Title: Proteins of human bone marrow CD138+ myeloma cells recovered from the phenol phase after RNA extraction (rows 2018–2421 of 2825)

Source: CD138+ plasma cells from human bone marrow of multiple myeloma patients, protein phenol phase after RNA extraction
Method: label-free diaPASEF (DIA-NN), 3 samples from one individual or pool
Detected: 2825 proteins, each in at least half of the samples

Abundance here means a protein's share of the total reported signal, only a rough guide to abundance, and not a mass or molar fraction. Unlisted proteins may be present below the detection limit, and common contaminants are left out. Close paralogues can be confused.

Small ribosomal subunit protein uS9m (MRPS9): 44 ppm; tRNA (guanine(26)-N(2))-dimethyltransferase (TRMT1): 44 ppm; Dystonin (DST): 44 ppm; Thromboxane-A synthase (TBXAS1): 44 ppm; RNA-binding protein 15 (RBM15): 44 ppm; Transcriptional repressor CTCF (CTCF): 44 ppm; Disks large-associated protein 4 (DLGAP4): 44 ppm; Zinc finger matrin-type protein 2 (ZMAT2): 44 ppm; Large ribosomal subunit protein uL30m (MRPL30): 44 ppm; E3 ubiquitin-protein ligase UHRF2 (UHRF2): 43 ppm; Lipolysis-stimulated lipoprotein receptor (LSR): 43 ppm; Dolichyl-diphosphooligosaccharide--protein glycosyltransferase subunit STT3A (STT3A): 43 ppm; Succinate-semialdehyde dehydrogenase, mitochondrial (ALDH5A1): 43 ppm; Heme-binding protein 2 (HEBP2): 43 ppm; Serine/threonine-protein kinase OSR1 (OXSR1): 43 ppm; Protein SGT1 homolog (SUGT1): 43 ppm; Multivesicular body subunit 12A (MVB12A): 43 ppm; Interferon-induced GTP-binding protein Mx1 (MX1): 43 ppm; NAD-dependent protein deacylase sirtuin-5, mitochondrial (SIRT5): 43 ppm; GMP reductase 2 (GMPR2): 43 ppm; Cell cycle control protein 50A (TMEM30A): 43 ppm; Dr1-associated corepressor (DRAP1): 43 ppm; Transcriptional repressor p66-alpha (GATAD2A): 43 ppm; THO complex subunit 7 (THOC7): 43 ppm; Phosphatidylinositol 3,4,5-trisphosphate 5-phosphatase 1 (INPP5D): 43 ppm.
Platelet endothelial cell adhesion molecule (PECAM1): 43 ppm; Aldehyde dehydrogenase, mitochondrial (ALDH2): 43 ppm; Phospholipid hydroperoxide glutathione peroxidase GPX4 (GPX4): 43 ppm; U3 small nucleolar RNA-associated protein 14 homolog A (UTP14A): 43 ppm; RNA polymerase II subunit A C-terminal domain phosphatase (CTDP1): 42 ppm; Striatin-3 (STRN3): 42 ppm; DISP complex protein LRCH3 (LRCH3): 42 ppm; Putative E3 ubiquitin-protein ligase UBR7 (UBR7): 42 ppm; Ras GTPase-activating-like protein IQGAP1 (IQGAP1): 42 ppm; Phosphoacetylglucosamine mutase (PGM3): 42 ppm; Histidine--tRNA ligase, cytoplasmic (HARS1): 42 ppm; MARCKS-related protein (MARCKSL1): 42 ppm; Translation initiation factor eIF2B subunit epsilon (EIF2B5): 42 ppm; Ribulose-phosphate 3-epimerase (RPE): 42 ppm; Eukaryotic peptide chain release factor subunit 1 (ETF1): 42 ppm; Dual specificity mitogen-activated protein kinase kinase 3 (MAP2K3): 42 ppm; Sorting nexin-2 (SNX2): 42 ppm; Haloacid dehalogenase-like hydrolase domain-containing protein 3 (HDHD3): 42 ppm; Pre-mRNA-processing factor 19 (PRPF19): 42 ppm; Superkiller complex protein 8 (SKIC8): 42 ppm; S-formylglutathione hydrolase (ESD): 42 ppm; Selenocysteine-specific elongation factor (EEFSEC): 42 ppm; T-complex protein 1 subunit eta (CCT7): 42 ppm; Pre-mRNA-splicing factor RBM22 (RBM22): 42 ppm; Syntaxin-16 (STX16): 41 ppm.
Elongation factor G, mitochondrial (GFM1): 41 ppm; Probable rRNA-processing protein EBP2 (EBNA1BP2): 41 ppm; B-cell CLL/lymphoma 7 protein family member C (BCL7C): 41 ppm; Cytoplasmic aconitate hydratase (ACO1): 41 ppm; Uncharacterized protein KIAA2013 (KIAA2013): 41 ppm; TBC1 domain family member 5 (TBC1D5): 41 ppm; Zinc finger RNA-binding protein (ZFR): 41 ppm; CCR4-NOT transcription complex subunit 1 (CNOT1): 41 ppm; Histone-binding protein RBBP7 (RBBP7): 41 ppm; Mitochondrial peptide methionine sulfoxide reductase (MSRA): 41 ppm; Dual specificity protein phosphatase 3 (DUSP3): 41 ppm; Large ribosomal subunit protein uL15m (MRPL15): 41 ppm; Cytosolic iron-sulfur assembly component 2B (CIAO2B): 41 ppm; Methylcrotonoyl-CoA carboxylase subunit alpha, mitochondrial (MCCC1): 41 ppm; Porphobilinogen deaminase (HMBS): 41 ppm; MICOS complex subunit MIC26 (APOO): 41 ppm; Oxysterol-binding protein-related protein 9 (OSBPL9): 41 ppm; Transcription elongation factor SPT5 (SUPT5H): 41 ppm; Rab3 GTPase-activating protein catalytic subunit (RAB3GAP1): 41 ppm; Glycine cleavage system H protein, mitochondrial (GCSH): 41 ppm; Radixin (RDX): 40 ppm; Acyl-coenzyme A thioesterase 2, mitochondrial (ACOT2): 40 ppm; Golgi reassembly-stacking protein 1 (GORASP1): 40 ppm; Neutrophil cytosol factor 1 (NCF1): 40 ppm; Protein kinase C alpha type (PRKCA): 40 ppm.
Adaptin ear-binding coat-associated protein 2 (NECAP2): 40 ppm; Metastasis-associated protein MTA2 (MTA2): 40 ppm; Integrin alpha-4 (ITGA4): 40 ppm; Protein phosphatase 1 regulatory subunit 12C (PPP1R12C): 40 ppm; Myosin regulatory light polypeptide 9 (MYL9): 40 ppm; ATP-dependent RNA helicase DDX3Y (DDX3Y): 40 ppm; Pericentriolar material 1 protein (PCM1): 40 ppm; Formin-like protein 1 (FMNL1): 40 ppm; Citramalyl-CoA lyase, mitochondrial (CLYBL): 40 ppm; Large ribosomal subunit protein mL63 (MRPL57): 40 ppm; U6 snRNA-associated Sm-like protein LSm5 (LSM5): 40 ppm; Ribonuclease H2 subunit C (RNASEH2C): 40 ppm; Rab-like protein 3 (RABL3): 40 ppm; U3 small nucleolar RNA-associated protein 18 homolog (UTP18): 40 ppm; Coiled-coil-helix-coiled-coil-helix domain-containing protein 10, mitochondrial (CHCHD10): 40 ppm; Isocitrate dehydrogenase [NAD] subunit beta, mitochondrial (IDH3B): 40 ppm; UPF0488 protein C8orf33 (C8orf33): 40 ppm; Shiftless antiviral inhibitor of ribosomal frameshifting protein (SHFL): 40 ppm; Pyruvate dehydrogenase protein X component, mitochondrial (PDHX): 39 ppm; Utrophin (UTRN): 39 ppm; RUN and FYVE domain-containing protein 1 (RUFY1): 39 ppm; Oxaloacetate tautomerase FAHD2A, mitochondrial (FAHD2A): 39 ppm; DENN domain-containing protein 4C (DENND4C): 39 ppm; Double-stranded RNA-binding protein Staufen homolog 1 (STAU1): 39 ppm; U2 small nuclear ribonucleoprotein B'' (SNRPB2): 39 ppm.
Protein transport protein Sec24A (SEC24A): 39 ppm; Inositol monophosphatase 1 (IMPA1): 39 ppm; Nuclear inhibitor of protein phosphatase 1 (PPP1R8): 39 ppm; General transcription factor II-I (GTF2I): 39 ppm; Mitochondrial import receptor subunit TOM34 (TOMM34): 39 ppm; Ferredoxin-2, mitochondrial (FDX2): 39 ppm; General transcription factor IIE subunit 1 (GTF2E1): 39 ppm; Transmembrane protein C16orf54 (C16orf54): 39 ppm; Protein deacetylase HDAC6 (HDAC6): 39 ppm; Protein Dr1 (DR1): 39 ppm; Nitric oxide synthase-interacting protein (NOSIP): 39 ppm; Serpin H1 (SERPINH1): 39 ppm; Ragulator complex protein LAMTOR3 (LAMTOR3): 39 ppm; ADP-dependent glucokinase (ADPGK): 39 ppm; Endonuclease domain-containing 1 protein (ENDOD1): 39 ppm; Melanoma-associated antigen D2 (MAGED2): 39 ppm; Iron-sulfur cluster assembly 2 homolog, mitochondrial (ISCA2): 39 ppm; CLIP-associating protein 2 (CLASP2): 39 ppm; Alanine aminotransferase 2 (GPT2): 38 ppm; Proteasome subunit beta type-6 (PSMB6): 38 ppm; Acylphosphatase-2 (ACYP2): 38 ppm; Nibrin (NBN): 38 ppm; Lysosomal acid phosphatase (ACP2): 38 ppm; Pre-B-cell leukemia transcription factor-interacting protein 1 (PBXIP1): 38 ppm; Small COPII coat GTPase SAR1A (SAR1A): 38 ppm, found in 2 of 3.
CDGSH iron-sulfur domain-containing protein 3, mitochondrial (CISD3): 38 ppm; Symplekin (SYMPK): 38 ppm; Platelet-activating factor acetylhydrolase IB subunit beta (PAFAH1B1): 38 ppm; N-acetylgalactosaminyltransferase 7 (GALNT7): 38 ppm; LysM and putative peptidoglycan-binding domain-containing protein 3 (LYSMD3): 38 ppm; Zinc finger CCCH domain-containing protein 18 (ZC3H18): 38 ppm; Alanine--tRNA ligase, mitochondrial (AARS2): 38 ppm; Nonsense-mediated mRNA decay factor SMG9 (SMG9): 38 ppm; Eukaryotic translation initiation factor 3 subunit K (EIF3K): 38 ppm; Polymerase delta-interacting protein 2 (POLDIP2): 38 ppm; Tether containing UBX domain for GLUT4 (ASPSCR1): 38 ppm; Replication factor C subunit 1 (RFC1): 38 ppm; Ubiquitin-conjugating enzyme E2 N (UBE2N): 37 ppm; CD44 antigen (CD44): 37 ppm; DnaJ homolog subfamily C member 2 (DNAJC2): 37 ppm; Protein kinase C beta type (PRKCB): 37 ppm; STAM-binding protein (STAMBP): 37 ppm; Deoxycytidylate deaminase (DCTD): 37 ppm; Ribosome-recycling factor, mitochondrial (MRRF): 37 ppm; Cleavage and polyadenylation specificity factor subunit 5 (NUDT21): 37 ppm; Terminal uridylyltransferase 7 (TUT7): 37 ppm; Leucine-rich repeat and calponin homology domain-containing protein 4 (LRCH4): 37 ppm; Phostensin (PPP1R18): 37 ppm; LYR motif-containing protein 4 (LYRM4): 37 ppm; Rho guanine nucleotide exchange factor 18 (ARHGEF18): 37 ppm.
Three-prime repair exonuclease 1 (TREX1): 37 ppm; Aspartyl/asparaginyl beta-hydroxylase (ASPH): 37 ppm; 2-hydroxyacyl-CoA lyase 2 (ILVBL): 37 ppm; Protein phosphatase 1 regulatory subunit 21 (PPP1R21): 37 ppm; Biogenesis of lysosome-related organelles complex 1 subunit 3 (BLOC1S3): 37 ppm; Outer mitochondrial transmembrane helix translocase (ATAD1): 37 ppm; Protein DDI1 homolog 2 (DDI2): 37 ppm; Deoxynucleotidyltransferase terminal-interacting protein 2 (DNTTIP2): 37 ppm; Peptidyl-prolyl cis-trans isomerase E (PPIE): 37 ppm; Acylglycerol kinase, mitochondrial (AGK): 37 ppm; Queuine tRNA-ribosyltransferase catalytic subunit 1 (QTRT1): 37 ppm; RNA-binding protein 10 (RBM10): 37 ppm; ATP-binding cassette sub-family F member 3 (ABCF3): 37 ppm; Spectrin beta chain, erythrocytic (SPTB): 36 ppm; Syntaxin-4 (STX4): 36 ppm; Neutrophil cytosol factor 2 (NCF2): 36 ppm; Galectin-related protein (LGALSL): 36 ppm; Exportin-7 (XPO7): 36 ppm; Small VCP/p97-interacting protein (SVIP): 36 ppm; Sarcolemmal membrane-associated protein (SLMAP): 36 ppm; Thymidylate kinase (DTYMK): 36 ppm; G-rich sequence factor 1 (GRSF1): 36 ppm; Calcium-transporting ATPase type 2C member 1 (ATP2C1): 36 ppm; CD166 antigen (ALCAM): 36 ppm; S-methyl-5'-thioadenosine phosphorylase (MTAP): 36 ppm.
Bifunctional 3'-phosphoadenosine 5'-phosphosulfate synthase 1 (PAPSS1): 36 ppm; Dehydrogenase/reductase SDR family member 1 (DHRS1): 36 ppm; Serine/threonine-protein kinase PRP4 homolog (PRP4K): 36 ppm; SWI/SNF-related matrix-associated actin-dependent regulator of chromatin subfamily A member 4 (SMARCA4): 36 ppm; Forkhead box protein K1 (FOXK1): 36 ppm; Mth938 domain-containing protein (AAMDC): 36 ppm; pre-rRNA 2'-O-ribose RNA methyltransferase FTSJ3 (FTSJ3): 36 ppm; E3 ubiquitin-protein ligase TRIP12 (TRIP12): 36 ppm; Band 4.1-like protein 1 (EPB41L1): 36 ppm; BRISC and BRCA1-A complex member 1 (BABAM1): 36 ppm, found in 2 of 3; L-amino-acid oxidase (IL4I1): 36 ppm; Ubiquitin-like protein 4A (UBL4A): 35 ppm; Eukaryotic translation initiation factor 3 subunit H (EIF3H): 35 ppm; Class A basic helix-loop-helix protein 15 (BHLHA15): 35 ppm; Dihydropteridine reductase (QDPR): 35 ppm; 182 kDa tankyrase-1-binding protein (TNKS1BP1): 35 ppm; Myc-associated zinc finger protein (MAZ): 35 ppm; Translational activator of cytochrome c oxidase 1 (TACO1): 35 ppm; Zinc finger CCCH domain-containing protein 14 (ZC3H14): 35 ppm; Lon protease homolog, mitochondrial (LONP1): 35 ppm; Calcium-regulated heat-stable protein 1 (CARHSP1): 35 ppm; Transcriptional repressor p66-beta (GATAD2B): 35 ppm; Multifunctional protein CAD (CAD): 35 ppm; Deoxynucleoside triphosphate triphosphohydrolase SAMHD1 (SAMHD1): 35 ppm; Rho guanine nucleotide exchange factor 6 (ARHGEF6): 35 ppm.
Mapk-regulated corepressor-interacting protein 1 (MCRIP1): 35 ppm; Peptidyl-tRNA hydrolase (PTRH1): 35 ppm; Macoilin (MACO1): 35 ppm; Centromere/kinetochore protein zw10 homolog (ZW10): 35 ppm; RNA-binding protein 33 (RBM33): 35 ppm; Hippocalcin-like protein 1 (HPCAL1): 35 ppm; Peptidyl-prolyl cis-trans isomerase D (PPID): 35 ppm; Activating signal cointegrator 1 (TRIP4): 35 ppm; Bcl-2-binding component 3, isoforms 1/2 (BBC3): 35 ppm; Chloride intracellular channel protein 2 (CLIC2): 35 ppm; Ubiquinol-cytochrome c reductase complex assembly factor 2 (UQCC2): 35 ppm; Retinoblastoma-binding protein 5 (RBBP5): 35 ppm; Bifunctional epoxide hydrolase 2 (EPHX2): 35 ppm; Ribosomal protein uL24-like (RPL26L1): 35 ppm; Ankyrin repeat and KH domain-containing protein 1 (ANKHD1): 35 ppm; Putative HLA class I histocompatibility antigen, alpha chain H (HLA-H): 35 ppm; Ribonuclease P protein subunit p20 (POP7): 35 ppm; EKC/KEOPS complex subunit TPRKB (TPRKB): 34 ppm; STE20-like serine/threonine-protein kinase (SLK): 34 ppm; Vacuolar protein sorting-associated protein 35 (VPS35): 34 ppm; 5-formyltetrahydrofolate cyclo-ligase (MTHFS): 34 ppm; Serine/threonine-protein kinase TAO3 (TAOK3): 34 ppm; Osteoclast-stimulating factor 1 (OSTF1): 34 ppm; RNA-binding motif, single-stranded-interacting protein 1 (RBMS1): 34 ppm; RNA-binding protein 42 (RBM42): 34 ppm.
Fibronectin (FN1): 34 ppm; Protein flightless-1 homolog (FLII): 34 ppm; RRP15-like protein (RRP15): 34 ppm; Probable ATP-dependent RNA helicase DDX6 (DDX6): 34 ppm; Kinesin light chain 1 (KLC1): 34 ppm; Alpha-2-macroglobulin receptor-associated protein (LRPAP1): 34 ppm; UTP--glucose-1-phosphate uridylyltransferase (UGP2): 34 ppm; ATP-dependent RNA helicase DDX42 (DDX42): 34 ppm; Eukaryotic translation initiation factor 6 (EIF6): 34 ppm; Nuclear cap-binding protein subunit 2 (NCBP2): 34 ppm; ATP-dependent RNA helicase DDX50 (DDX50): 34 ppm; Protein bicaudal D homolog 2 (BICD2): 34 ppm; Zinc finger protein 512 (ZNF512): 34 ppm; WW domain-binding protein 11 (WBP11): 34 ppm; Uncharacterized protein C11orf98 (C11orf98): 34 ppm; Huntingtin-interacting protein K (HYPK): 33 ppm; Carnitine O-acetyltransferase (CRAT): 33 ppm; NAD kinase 2, mitochondrial (NADK2): 33 ppm; ELKS/Rab6-interacting/CAST family member 1 (ERC1): 33 ppm; N-acetylglucosamine-1-phosphotransferase subunit gamma (GNPTG): 33 ppm; U5 small nuclear ribonucleoprotein TSSC4 (TSSC4): 33 ppm; Epithelial cell adhesion molecule (EPCAM): 33 ppm; Prefoldin subunit 4 (PFDN4): 33 ppm; Protein IWS1 homolog (IWS1): 33 ppm; Probable ATP-dependent RNA helicase DDX56 (DDX56): 33 ppm.
(E3-independent) E2 ubiquitin-conjugating enzyme (UBE2O): 33 ppm; Phosphatidylinositol-3-phosphatase SAC1 (SACM1L): 33 ppm; GMP synthase [glutamine-hydrolyzing] (GMPS): 33 ppm; Peptidyl-prolyl cis-trans isomerase FKBP4 (FKBP4): 33 ppm; Tumor necrosis factor alpha-induced protein 3 (TNFAIP3): 33 ppm; COP9 signalosome complex subunit 8 (COPS8): 33 ppm; CGG triplet repeat-binding protein 1 (CGGBP1): 33 ppm; NADH dehydrogenase [ubiquinone] 1 alpha subcomplex assembly factor 4 (NDUFAF4): 33 ppm; Cytohesin-1 (CYTH1): 33 ppm; Carboxypeptidase Q (CPQ): 33 ppm; Zinc finger protein ZPR1 (ZPR1): 33 ppm; Golgi-resident adenosine 3',5'-bisphosphate 3'-phosphatase (BPNT2): 33 ppm; Syntaxin-binding protein 2 (STXBP2): 33 ppm; Small ribosomal subunit protein bS18m (MRPS18C): 33 ppm; SUMO-activating enzyme subunit 1 (SAE1): 33 ppm; U6 snRNA-associated Sm-like protein LSm8 (LSM8): 33 ppm, found in 2 of 3; Periphilin-1 (PPHLN1): 33 ppm; Pre-mRNA-splicing factor ISY1 homolog (ISY1): 33 ppm; Acetyl-coenzyme A synthetase 2-like, mitochondrial (ACSS1): 33 ppm; Protein LSM14 homolog B (LSM14B): 33 ppm; Vacuolar protein sorting-associated protein 29 (VPS29): 32 ppm; AP-2 complex subunit beta (AP2B1): 32 ppm; Regulation of nuclear pre-mRNA domain-containing protein 2 (RPRD2): 32 ppm; Cytoplasmic FMR1-interacting protein 1 (CYFIP1): 32 ppm; E3 ubiquitin-protein ligase RBBP6 (RBBP6): 32 ppm.
Biorientation of chromosomes in cell division protein 1-like 1 (BOD1L1): 32 ppm; Epsin-1 (EPN1): 32 ppm; Septin-1 (SEPTIN1): 32 ppm; Non-selective voltage-gated ion channel VDAC3 (VDAC3): 32 ppm; Large ribosomal subunit protein uL1m (MRPL1): 32 ppm; Catechol O-methyltransferase (COMT): 32 ppm; ADP-ribosylation factor-like protein 6-interacting protein 4 (ARL6IP4): 32 ppm; NADH dehydrogenase [ubiquinone] 1 alpha subcomplex subunit 1 (NDUFA1): 32 ppm; TBC1 domain family member 22A (TBC1D22A): 32 ppm; Exosome complex component RRP41 (EXOSC4): 32 ppm; Glutathione peroxidase 7 (GPX7): 32 ppm; Fatty acid synthase (FASN): 32 ppm; Cofilin-2 (CFL2): 32 ppm; Glutamine synthetase (GLUL): 32 ppm; DEP domain-containing mTOR-interacting protein (DEPTOR): 32 ppm; N-alpha-acetyltransferase 15, NatA auxiliary subunit (NAA15): 32 ppm; Enhancer of mRNA-decapping protein 3 (EDC3): 32 ppm; RNA binding motif protein, X-linked-like-1 (RBMXL1): 32 ppm; Proteasome subunit beta type-8 (PSMB8): 32 ppm; Latexin (LXN): 32 ppm; Transforming acidic coiled-coil-containing protein 1 (TACC1): 32 ppm; ADP-ribosylhydrolase ARH3 (ADPRS): 32 ppm; Alkyldihydroxyacetonephosphate synthase, peroxisomal (AGPS): 32 ppm; ATP-dependent clpX-like chaperone, mitochondrial (CLPX): 32 ppm; Transcription factor Sp1 (SP1): 32 ppm.
RNA-binding protein 28 (RBM28): 32 ppm; ADP-ribosylation factor-like protein 2-binding protein (ARL2BP): 32 ppm; Protein NDRG3 (NDRG3): 31 ppm; Arginine/serine-rich coiled-coil protein 2 (RSRC2): 31 ppm; ARF GTPase-activating protein GIT1 (GIT1): 31 ppm; KN motif and ankyrin repeat domain-containing protein 1 (KANK1): 31 ppm; EH domain-binding protein 1-like protein 1 (EHBP1L1): 31 ppm; Transcriptional repressor NF-X1 (NFX1): 31 ppm; Rho-associated protein kinase 1 (ROCK1): 31 ppm; Signaling threshold-regulating transmembrane adapter 1 (SIT1): 31 ppm; Tyrosine-protein kinase BAZ1B (BAZ1B): 31 ppm; Elongin-A (ELOA): 31 ppm; Transmembrane protein 238 (TMEM238): 31 ppm; Alpha-1-antichymotrypsin (SERPINA3): 31 ppm; Translation initiation factor eIF2B subunit beta (EIF2B2): 31 ppm; Ras-specific guanine nucleotide-releasing factor RalGPS2 (RALGPS2): 31 ppm; Protein THEMIS2 (THEMIS2): 31 ppm; Sorting nexin-9 (SNX9): 31 ppm; Cytochrome c oxidase assembly factor 5 (COA5): 31 ppm; mRNA cap guanine-N(7) methyltransferase (RNMT): 31 ppm; Syntaxin-12 (STX12): 31 ppm; Cytochrome c oxidase assembly factor 7 (COA7): 31 ppm; Ras GTPase-activating-like protein IQGAP2 (IQGAP2): 31 ppm; Ubiquitin carboxyl-terminal hydrolase 15 (USP15): 31 ppm; Methylglutaconyl-CoA hydratase, mitochondrial (AUH): 31 ppm.
Rho-associated protein kinase 2 (ROCK2): 31 ppm; Mediator of RNA polymerase II transcription subunit 22 (MED22): 31 ppm; WD repeat-containing protein 37 (WDR37): 31 ppm; Serine/threonine-protein phosphatase 6 regulatory subunit 1 (PPP6R1): 31 ppm; Ubiquitin carboxyl-terminal hydrolase 16 (USP16): 31 ppm; Dedicator of cytokinesis protein 8 (DOCK8): 30 ppm; ATP-binding cassette sub-family F member 2 (ABCF2): 30 ppm; Transmembrane protein 245 (TMEM245): 30 ppm; Rab11 family-interacting protein 5 (RAB11FIP5): 30 ppm; Nucleolar complex protein 3 homolog (NOC3L): 30 ppm; Ribonucleases P/MRP protein subunit POP1 (POP1): 30 ppm; Regulator of nonsense transcripts 2 (UPF2): 30 ppm; Protein capicua homolog (CIC): 30 ppm; Protein phosphatase PTC7 homolog (PPTC7): 30 ppm; Regulator of microtubule dynamics protein 3 (RMDN3): 30 ppm; RNA 3'-terminal phosphate cyclase (RTCA): 30 ppm; FLYWCH family member 2 (FLYWCH2): 30 ppm; Serine/threonine-protein phosphatase 1 regulatory subunit 10 (PPP1R10): 30 ppm; Mitotic-spindle organizing protein 2B (MZT2B): 30 ppm; Trinucleotide repeat-containing gene 6B protein (TNRC6B): 30 ppm; Mitochondrial carrier homolog 2 (MTCH2): 30 ppm; Lipid scramblase CLPTM1L (CLPTM1L): 30 ppm; Exosome complex component MTR3 (EXOSC6): 30 ppm; Inactive phospholipase C-like protein 2 (PLCL2): 30 ppm; DNA methyltransferase 1-associated protein 1 (DMAP1): 30 ppm.
Mitotic spindle assembly checkpoint protein MAD1 (MAD1L1): 30 ppm; SLAM family member 7 (SLAMF7): 29 ppm; E3 ubiquitin-protein ligase RNF113A (RNF113A): 29 ppm; N(6)-adenosine-methyltransferase catalytic subunit METTL3 (METTL3): 29 ppm; SHC-transforming protein 1 (SHC1): 29 ppm; Protein PIGBOS1 (PIGBOS1): 29 ppm; Signal transducing adapter molecule 1 (STAM): 29 ppm; Bifunctional UDP-N-acetylglucosamine 2-epimerase/N-acetylmannosamine kinase (GNE): 29 ppm; Divergent protein kinase domain 1A (DIPK1A): 29 ppm; Ubiquitin carboxyl-terminal hydrolase 7 (USP7): 29 ppm; Serine/threonine-protein kinase 24 (STK24): 29 ppm; Galactokinase (GALK1): 29 ppm; Sulfhydryl oxidase 2 (QSOX2): 29 ppm; Serine/threonine-protein kinase 4 (STK4): 29 ppm; Pre-mRNA-splicing factor SLU7 (SLU7): 29 ppm; Neutrophil gelatinase-associated lipocalin (LCN2): 29 ppm; Golgi phosphoprotein 3 (GOLPH3): 29 ppm; Zinc finger protein-like 1 (ZFPL1): 29 ppm; Prostaglandin reductase 3 (PTGR3): 29 ppm; U2 snRNP-associated SURP motif-containing protein (U2SURP): 29 ppm; Phosphatidylinositol 4-phosphate 3-kinase C2 domain-containing subunit alpha (PIK3C2A): 29 ppm; Coatomer subunit zeta-2 (COPZ2): 29 ppm; DNA-directed RNA polymerase II subunit RPB2 (POLR2B): 29 ppm; COMM domain-containing protein 10 (COMMD10): 29 ppm; AP-2 complex subunit mu (AP2M1): 29 ppm.
CDC42 small effector protein 2 (CDC42SE2): 29 ppm; Nucleolar protein 14 (NOP14): 29 ppm; D-beta-hydroxybutyrate dehydrogenase, mitochondrial (BDH1): 29 ppm; Glutaredoxin-related protein 5, mitochondrial (GLRX5): 29 ppm; Putative RNA-binding protein 15B (RBM15B): 29 ppm; Integrin-linked kinase-associated serine/threonine phosphatase 2C (ILKAP): 29 ppm; Chromobox protein homolog 7 (CBX7): 29 ppm; Oxaloacetate tautomerase FAHD1, mitochondrial (FAHD1): 29 ppm; Inverted formin-2 (INF2): 29 ppm; Isocitrate dehydrogenase [NAD] subunit gamma, mitochondrial (IDH3G): 29 ppm; Serine/threonine-protein kinase MRCK beta (CDC42BPB): 29 ppm; CLIP-associating protein 1 (CLASP1): 29 ppm; Serine/threonine-protein phosphatase PP1-beta catalytic subunit (PPP1CB): 29 ppm; BLOC-1-related complex subunit 7 (BORCS7): 29 ppm; Sodium/potassium-transporting ATPase subunit alpha-1 (ATP1A1): 29 ppm; Unconventional myosin-If (MYO1F): 29 ppm; Vacuolar protein sorting-associated protein 11 homolog (VPS11): 29 ppm; GEM-interacting protein (GMIP): 29 ppm; AT-rich interactive domain-containing protein 1A (ARID1A): 28 ppm; Pumilio homolog 1 (PUM1): 28 ppm; Syndecan-1 (SDC1): 28 ppm; RNA polymerase II subunit A C-terminal domain phosphatase SSU72 (SSU72): 28 ppm; Myosin-10 (MYH10): 28 ppm; Formin-binding protein 4 (FNBP4): 28 ppm; Sp110 nuclear body protein (SP110): 28 ppm.
Alpha-mannosidase 2 (MAN2A1): 28 ppm; Nuclear factor NF-kappa-B p105 subunit (NFKB1): 28 ppm; DNA-directed RNA polymerases I, II, and III subunit RPABC1 (POLR2E): 28 ppm; Methylated-DNA--protein-cysteine methyltransferase (MGMT): 28 ppm.